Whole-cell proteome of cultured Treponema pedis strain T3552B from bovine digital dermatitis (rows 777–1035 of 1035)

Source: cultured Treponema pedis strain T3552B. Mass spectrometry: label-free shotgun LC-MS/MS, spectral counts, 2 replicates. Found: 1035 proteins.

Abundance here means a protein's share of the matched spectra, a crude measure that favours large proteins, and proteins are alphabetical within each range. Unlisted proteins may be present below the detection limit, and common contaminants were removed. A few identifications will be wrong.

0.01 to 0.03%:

| Gene name | Protein id | Protein name |
| --- | --- | --- |
| A0A0B7GXD5 | A0A0B7GXD5 | Metallo-beta-lactamase domain protein |
| accD | A0AA87TFP8 | Acetyl-coenzyme A carboxylase carboxyl transferase subunit beta |
| acpP | A0A0B7GWF3 | Acyl carrier protein |
| apt | A0A0B7GVQ0 | Adenine phosphoribosyltransferase |
| brnQ | S6A7V0 | Branched-chain amino acid transport system II carrier protein |
| clpP | A0A0B7GTQ8 | ATP-dependent Clp protease proteolytic subunit |
| cmk | A0AA87NSD3 | Cytidylate kinase |
| cobJ | S6A8D9 | Precorrin-3B C(17)-methyltransferase |
| cysS | A0A0B7GS82 | Cysteine--tRNA ligase |
| dnaX | A0A0B7GUA2 | DNA polymerase III subunit gamma/tau |
| dut | S6A8C7 | Deoxyuridine 5'-triphosphate nucleotidohydrolase |
| era | A0A0B7GUH5 | GTPase Era |
| fda | A0AA87NQC8 | Fructose-bisphosphate aldolase class 1 |
| flaB | A0A0B7GSK7 | Flagellin |
| FUT82_02860 | A0A0B7GXS8 | Do family serine endopeptidase |
| FUT82_03130 | A0A0B7GR84 | Polysaccharide biosynthesis protein |
| FUT82_03675 | A0A0B7GZI4 | NYN domain-containing protein |
| FUT82_03890 | A0A0B7H1R5 | IMP dehydrogenase |
| FUT82_04460 | A0A0B7GSZ0 | Cyclic nucleotide-binding domain protein |
| FUT82_04625 | A0AAE6IT00 | V-type ATP synthase subunit D |
| FUT82_05580 | A0AAE6ISN8 | ABC transporter ATP-binding protein |
| FUT82_05585 | A0A0B7H1P9 | ABC transporter permease |
| FUT82_05590 | A0A0B7H2G6 | ABC transporter permease |
| FUT82_07205 | A0AAE6IT62 | MBL fold metallo-hydrolase |
| FUT82_07425 | A0A0B7GVD1 | Uncharacterized protein |
| FUT82_07675 | A0A0B7GV89 | DUF2846 domain-containing protein |
| FUT82_09345 | A0A0B7GWX5 | Mannosylglycerate hydrolase MGH1-like glycoside hydrolase domain-containing protein |
| FUT82_10540 | A0A0B7GX27 | Uncharacterized protein |
| FUT82_10905 | A0A0B7GVF9 | Uncharacterized protein |
| FUT82_13500 | A0A0B7GRR7 | Sodium:proton antiporter |
| FUT82_14525 | A0AAE6IX92 | Methyltransferase |
| FUT82_15020 | A0A0B7GYW3 | Nucleotidyl transferase domain-containing protein |
| FUT82_16485 | A0A0B7GXP1 | Anti-sigma factor antagonist |
| FUT82_16500 | A0A0B7GV18 | Glycosyltransferase |
| glgP | A0A0B7H314 | Alpha-1,4 glucan phosphorylase |
| groEL | A0AA87TFM2 | Chaperonin GroEL |
| grpE | A0A0B7GTD2 | Protein GrpE |
| gyrA | A0AA87NPH2 | DNA gyrase subunit A |
| gyrB | A0A0B7GWD5 | DNA gyrase subunit B |
| HMPREF9195_00035 | A0AA87NUV6 | ABC transporter domain-containing protein |
| HMPREF9195_00095 | A0AA87NSU3 | Transposase (putative) YhgA-like domain-containing protein |
| HMPREF9195_00105 | A0AA87NNY9 | Tetratricopeptide repeat protein |
| HMPREF9195_00293 | A0AA87NN21 | Pyruvate kinase |
| HMPREF9195_00323 | A0AA87NTE3 | FliA/WhiG family RNA polymerase sigma factor |
| HMPREF9195_00437 | A0AA87NUG7 | Zn-dependent protease |
| HMPREF9195_00452 | A0AA87NUH3 | Malonyl CoA-acyl carrier protein transacylase |
| HMPREF9195_00469 | A0AA87NVS8 | Biotin carboxyl carrier protein of acetyl-CoA carboxylase |
| HMPREF9195_00692 | A0AA87TGZ4 | Uncharacterized protein |
| HMPREF9195_00828 | A0AA87NN43 | Oligopeptidase F |
| HMPREF9195_00859 | A0AA87NN62 | Competence protein ComEA helix-hairpin-helix repeat region |
| HMPREF9195_00890 | A0AA87NSQ1 | ribose-phosphate diphosphokinase |
| HMPREF9195_00916 | A0AA87NMS8 | UPF0033 domain-containing protein |
| HMPREF9195_00952 | A0AA87NUV7 | Probable ATP-binding protein YbiT |
| HMPREF9195_00954 | A0AA87TF44 | Cytosol non-specific dipeptidase |
| HMPREF9195_00972 | A0AA87TGT8 | Resolvase/invertase-type recombinase catalytic domain-containing protein |
| HMPREF9195_01017 | A0AA87TF61 | cysteine-S-conjugate beta-lyase |
| HMPREF9195_01030 | A0AA87NUY9 | ornithine decarboxylase |
| HMPREF9195_01046 | A0AA87TF93 | Methyl-accepting chemotaxis protein |
| HMPREF9195_01091 | A0AA87TF26 | ABC transporter ATP-binding protein |
| HMPREF9195_01246 | A0AA87NM36 | PilZ domain-containing protein |
| HMPREF9195_01443 | A0AA87NQD0 | BON domain-containing protein |
| HMPREF9195_01814 | A0AA87TEC7 | CMP/dCMP-type deaminase domain-containing protein |
| HMPREF9195_02068 | A0AA87NQ55 | SPFH domain-containing protein |
| HMPREF9195_02075 | A0AA87TE83 | DNA topoisomerase (ATP-hydrolyzing) |
| HMPREF9195_02195 | A0AA87NPN1 | Methyl-accepting chemotaxis protein |
| HMPREF9195_02196 | A0AA87NNZ4 | AMP-dependent synthetase/ligase domain-containing protein |
| HMPREF9195_02248 | A0AA87TE27 | Flagellar M-ring protein FliF |
| HMPREF9195_02382 | A0AA87TDX6 | Alcohol dehydrogenase iron-type/glycerol dehydrogenase GldA domain-containing protein |
| hslV | A0A0B7GQE6 | ATP-dependent protease subunit HslV |
| ileS | A0A0B7GSV4 | Isoleucine--tRNA ligase |
| lemA | A0A0B7H0X4 | LemA family protein |
| mglA | S5ZRS2 | Ribose/galactose/methyl galactoside import ATP-binding protein |
| murA | A0A0B7GSU2 | UDP-N-acetylglucosamine 1-carboxyvinyltransferase |
| murF | A0AAE6IUV5 | UDP-N-acetylmuramoyl-tripeptide--D-alanyl-D-alanine ligase |
| nadK | S6A165 | NAD kinase |
| nnrE | S5ZNI6 | Bifunctional NAD(P)H-hydrate repair enzyme |
| ntpK | S6A8R1 | Two-sector ATPase, V(0) subunit K |
| nusA | A0A0B7GWF1 | Transcription termination/antitermination protein NusA |
| obgE | S6A7Z1 | GTPase Obg |
| opuD1 | S5ZJ74 | Choline/carnitine/betaine transporter OpuD1 |
| parC | A0A0B7GTR5 | DNA topoisomerase 4 subunit A |
| pdxS | A0A0B7GZH6 | Pyridoxal 5'-phosphate synthase subunit PdxS |
| pfkA | A0AA87TGX3 | ATP-dependent 6-phosphofructokinase |
| pfp | A0A0B7GS32 | Pyrophosphate--fructose 6-phosphate 1-phosphotransferase |
| pheT | A0A0B7GSH2 | Phenylalanine--tRNA ligase beta subunit |
| prfA | A0AA87NP85 | Peptide chain release factor 1 |
| pyrG | A0AA87NRH1 | CTP synthase |
| rfbC | S5ZJJ3 | dTDP-4-dehydrorhamnose 3,5-epimerase |
| rlpA | A0A0B7H2L3 | Probable endolytic peptidoglycan transglycosylase RlpA |
| rplA | A0A0B7GTZ5 | Large ribosomal subunit protein uL1 |
| rplB | A0A0B7GXP4 | Large ribosomal subunit protein uL2 |
| rplS | A0A0B7H1B0 | Large ribosomal subunit protein bL19 |
| rpsJ | A0A0B7H053 | Small ribosomal subunit protein uS10 |
| rpsK | A0A0B7H1Z9 | Small ribosomal subunit protein uS11 |
| rpsM | A0A0B7H2R0 | Small ribosomal subunit protein uS13 |
| SAMN04487977_102410 | A0A1H9D2F6 | Transcriptional regulator |
| SAMN04487977_11144 | A0A1H9J282 | V/A-type H+-transporting ATPase subunit B |
| sdhA | S5ZJJ8 | L-serine dehydratase |
| smc | A0A0B7GWL8 | Chromosome partition protein Smc |
| sufC | A0A0B7GTI4 | Component of SufBCD complex, ATP-binding component of ABC superfamily |
| sZ | S5ZPR1 | Cell division protein FtsZ |
| TPE_0014 | S5ZJ22 | Cation efflux |
| TPE_0025 | S5ZWY1 | Putative amidase domain-containing protein |
| TPE_0026 | S6A7R1 | PsbP C-terminal domain-containing protein |
| TPE_0033 | S6A2C4 | OmpA protein |
| TPE_0037 | S5ZR81 | Transcriptional regulator |
| TPE_0044 | S5ZJ48 | VWFA domain-containing protein |
| TPE_0138 | S6A7T2 | PadR family transcriptional regulator |
| TPE_0180 | S6A2I4 | Trypsin domain/PDZ |
| TPE_0219 | S5ZRQ4 | TPR protein |
| TPE_0228 | S6A7V1 | DUF5723 domain-containing protein |
| TPE_0239 | S5ZRR8 | DUF2179 domain-containing protein |
| TPE_0296 | S5ZJR4 | Acetyltransferase |
| TPE_0315 | S6A2M7 | Permease |
| TPE_0318 | S6A7W9 | Transposase |
| TPE_0393 | S6A7Y4 | HEAT repeat-containing PBS lyase |
| TPE_0396 | S5ZK04 | YibE/F family protein |
| TPE_0402 | S5ZY27 | Tetracycline resistance leader peptide |
| TPE_0454 | S5ZSA0 | Lipoprotein |
| TPE_0460 | S6A2T7 | Outer membrane protein beta-barrel domain-containing protein |
| TPE_0473 | S6A800 | Sodium/glutamate symporter |
| TPE_0483 | S6A802 | UspA domain-containing protein |
| TPE_0510 | S6A2V8 | diguanylate cyclase |
| TPE_0528 | S6A811 | Aminoglycoside phosphotransferase domain-containing protein |
| TPE_0529 | S5ZSG1 | Metallo-beta-lactamase |
| TPE_0538 | S6A813 | Transporter gate domain protein |
| TPE_0548 | S6A815 | Amino acid ABC transporter amino acid-binding protein |
| TPE_0589 | S5ZSM6 | Methanol dehydrogenase regulatory protein MoxR |
| TPE_0596 | S5ZKL8 | Lipocalin-like domain-containing protein |
| TPE_0623 | S6A831 | ABC transporter ATP-binding protein |
| TPE_0633 | S6A833 | TPR protein |
| TPE_0636 | S5ZKQ5 | rRNA (Guanine-N(2)-)-methyltransferase |
| TPE_0665 | S6A321 | HutD-family protein |
| TPE_0676 | S5ZKT9 | DUF5058 domain-containing protein |
| TPE_0711 | S5ZKW7 | DUF2271 domain-containing protein |
| TPE_0729 | S5ZSX9 | Nicotinate phosphoribosyltransferase |
| TPE_0771 | S5ZL20 | RNA polymerase sigma-24 factor |
| TPE_0775 | S6A358 | Formate/nitrite transporter |
| TPE_0785 | S6A362 | Heat shock protein 34 |
| TPE_0796 | S5ZL43 | Tpl protein |
| TPE_0800 | S6A368 | Lipoprotein |
| TPE_0812 | S5ZYV4 | SK/SpoIIIE family protein |
| TPE_0830 | S6A381 | Anti-sigma-28 factor, FlgM |
| TPE_0881 | S5ZLC2 | ABC transporter ATP-binding protein/permease |
| TPE_0888 | S6A884 | Dihydroorotate dehydrogenase/oxidoreductase, FAD-binding protein |
| TPE_0905 | S6A3B0 | RRF2 family protein |
| TPE_0927 | S5ZZ19 | C4-dicarboxylate transporter/malic acid transport protein |
| TPE_0934 | S5ZTF9 | DUF4418 domain-containing protein |
| TPE_0937 | S5ZZ24 | ABC transporter permease |
| TPE_0966 | S5ZLK4 | TPR protein |
| TPE_0972 | S5ZZ39 | DUF4015 domain-containing protein |
| TPE_0981 | S5ZLM0 | Uncharacterized protein |
| TPE_0982 | S5ZZ44 | Adenylate/guanylate cyclase catalytic |
| TPE_1006 | S5ZLP3 | PDZ domain-containing protein |
| TPE_1020 | S6A3F5 | Carbohydrate kinase |
| TPE_1028 | S6A8B2 | ABC transporter ATP-binding protein/permease |
| TPE_1030 | S6A3F9 | DHH super, subfamily 1 |
| TPE_1032 | S5ZZ76 | ParB family partitioning protein |
| TPE_1046 | S5ZLT5 | Citrate lyase beta chain |
| TPE_1047 | S5ZZ87 | Citrate lyase alpha chain |
| TPE_1090 | S6A3I5 | cysteine-S-conjugate beta-lyase |
| TPE_1097 | S5ZZC8 | DUF5723 domain-containing protein |
| TPE_1100 | S6A3I8 | Divergent polysaccharide deacetylase |
| TPE_1116 | S5ZM11 | FAD-binding protein |
| TPE_1129 | S5ZTZ7 | Uncharacterized protein |
| TPE_1144 | S6A8D5 | DNA topoisomerase IV subunit A |
| TPE_1163 | S5ZZG7 | Precorrin-6X reductase |
| TPE_1166 | S6A3L0 | Cobyrinic acid a,c-diamide synthase |
| TPE_1182 | S5ZM59 | DNA 3'-5' helicase |
| TPE_1192 | S5ZM70 | cysteine desulfurase |
| TPE_1200 | S5ZU49 | Nuclease SbcCD, C subunit |
| TPE_1207 | S5ZM83 | Putative FMN-dependent family dehydrogenase |
| TPE_1219 | S6A8F0 | Lipoprotein |
| TPE_1220 | S5ZU60 | Cyclic nucleotide-binding protein |
| TPE_1237 | S5ZMA8 | Uncharacterized protein |
| TPE_1250 | S5ZU84 | arsenite-transporting ATPase |
| TPE_1261 | S6A3P5 | TPR protein |
| TPE_1333 | S5ZZR6 | DUF600 domain-containing protein |
| TPE_1347 | S5ZML5 | Uncharacterized protein |
| TPE_1376 | S6A3U6 | Flavodoxin |
| TPE_1389 | S6A8I4 | ATPase AAA |
| TPE_1396 | S6A3V6 | Lipoprotein |
| TPE_1414 | S6A8I9 | ABC transporter permease |
| TPE_1426 | S6A3X0 | Polymer-forming cytoskeletal protein |
| TPE_1430 | S5ZUQ2 | Methyl-accepting chemotaxis protein |
| TPE_1436 | S6A3X4 | ABC transporter ATP-binding protein/permease |
| TPE_1479 | S6A8K2 | Metal dependent phosphohydrolase |
| TPE_1480 | S5ZUU4 | Lipoprotein |
| TPE_1495 | S5ZUV6 | Anti-sigma factor antagonist |
| TPE_1525 | S5ZUX7 | Uncharacterized protein |
| TPE_1539 | S6A8L4 | Na/Pi cotransporter |
| TPE_1562 | S5ZNB5 | Tetratricopeptide repeat protein |
| TPE_1666 | S6A0F0 | Dihydrofolate reductase |
| TPE_1677 | S6A8N9 | Nucleoside triphosphate pyrophosphohydrolase MazG |
| TPE_1743 | S5ZNP6 | Putative glycoside hydrolase family protein |
| TPE_1756 | S5ZVC5 | C_GCAxxG_C_C family protein |
| TPE_1767 | S6A498 | Transcriptional regulator |
| TPE_1774 | S6A0L9 | Voltage-gated chloride channel |
| TPE_1801 | S5ZVG2 | Threonine synthase |
| TPE_1804 | S6A0P0 | Putative aspartate/glutamate racemase |
| TPE_1929 | S6A0W8 | Glycosyl transferase family protein |
| TPE_1930 | S6A8T8 | Uncharacterized protein |
| TPE_1935 | S6A8T9 | Cyclic nucleotide binding protein |
| TPE_1946 | S5ZVS7 | Sugar (Glycoside-Pentoside-hexuronide)transporter |
| TPE_1949 | S6A0Y4 | RNB-like protein |
| TPE_1977 | S6A4H8 | CRISPR-associated protein Cas2 |
| TPE_2038 | S5ZPG0 | Flagellar protein FlbB |
| TPE_2053 | S5ZPH9 | Putative DNA alkylation repair enzyme |
| TPE_2102 | S6A4N2 | Uncharacterized protein |
| TPE_2144 | S6A1E9 | Methyltransferase |
| TPE_2193 | S5ZPV8 | C4 zinc finger |
| TPE_2213 | S5ZPX4 | HD-GYP domain-containing protein |
| TPE_2215 | S6A8Z5 | DNA polymerase III |
| TPE_2220 | S6A8Z6 | M23ase beta-sheet core domain-containing protein |
| TPE_2252 | S6A4S5 | Pyridine nucleotide-disulfide oxidoreductase |
| TPE_2267 | S6A4T0 | Acetyltransferase |
| TPE_2280 | S6A908 | Uncharacterized protein |
| TPE_2322 | S6A4U7 | U32 family peptidase |
| TPE_2373 | S5ZQB9 | TPR protein |
| TPE_2398 | S5ZQD6 | Gliding motility protein |
| TPE_2430 | S6A939 | FAD/FMN-binding oxidoreductase |
| TPE_2434 | S6A1U2 | Uncharacterized protein |
| TPE_2455 | S6A944 | ABC transporter-like protein |
| TPE_2477 | S6A948 | Uncharacterized protein |
| TPE_2479 | S6A4Z3 | ABC transporter permease |
| TPE_2494 | S6A500 | TPM domain-containing protein |
| TPE_2504 | S6A505 | Alpha/beta fold family hydrolase |
| TPE_2515 | S5ZQQ2 | prolyl oligopeptidase |
| TPE_2517 | S6A956 | Solute-binding family 5 protein |
| TPE_2522 | S6A957 | Uncharacterized protein |
| TPE_2534 | S6A516 | FlgD/Vpr Ig-like domain-containing protein |
| TPE_2535 | S5ZQS2 | Thioesterase |
| TPE_2558 | S5ZX44 | Methyl-accepting chemotaxis protein |
| TPE_2560 | S5ZQU2 | Capsular polysaccharide biosynthesis protein |
| TPE_2574 | S6A534 | Phosphohexose mutase |
| TPE_2581 | S6A234 | TatD family hydrolase |
| TPE_2588 | S5ZX85 | histidine kinase |
| TPE_2619 | S6A560 | Uncharacterized protein |
| TPE_2675 | S5ZR41 | Amino acid permease |
| TPE_2722 | S6A997 | Nucleoid-associated protein TPE_2722 |
| TPE_2753 | S5ZXI5 | Transcriptional regulator MntR |
| TPE_2764 | S6A5B9 | Transporter |
| TPE_2792 | S6A9B1 | Flagellar motor switch protein FliG |
| TPHV1_10277 | A0A0B7GPW2 | DegT/DnrJ/EryC1/StrS aminotransferase family protein |
| TPHV1_140040 | A0A0B7GU88 | HAMP domain protein |
| TPHV1_20129 | A0A0B7GVL3 | OmpA family protein |
| TPHV1_40002 | A0A0B7GV26 | RNA helicase |
| TPHV1_40173 | A0A0B7H0A8 | AAA-ATPase-like domain-containing protein |
| TPHV1_510039 | A0A0B7GZB0 | Alpha-2-macroglobulin family protein |
| TPHV1_70020 | A0A0B7GZT4 | Solute-binding protein family 5 domain-containing protein |
| TPHV1_80075 | A0A0B7H099 | HD domain protein |
| tpiA | A0A0B7GU76 | Triosephosphate isomerase |
| trmU | S5ZQN8 | tRNA-specific 2-thiouridylase MnmA |
| tsf | A0AA87TEG1 | Elongation factor Ts |
| tuf | A0AA87NW34 | Elongation factor Tu |
| upp | A0A0B7GS01 | Uracil phosphoribosyltransferase |
| uvrB | A0A0B7GWA5 | UvrABC system protein B |
| ykpA | A0A0B7GUL1 | Probable ATP-binding protein YbiT |
| yoeB | S5ZT80 | Putative mRNA interferase YoeB |